Kryptolebias marmoratus XP_017279186.1, fatty acid-binding protein, heart

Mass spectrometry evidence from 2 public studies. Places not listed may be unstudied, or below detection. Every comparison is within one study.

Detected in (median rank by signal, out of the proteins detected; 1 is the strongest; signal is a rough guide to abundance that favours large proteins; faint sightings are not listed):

* liver: rank 45 of 800 (1 study)
* forebrain: rank 190 of 1200 (1 study)
* brain: rank 170 of 810 (1 study)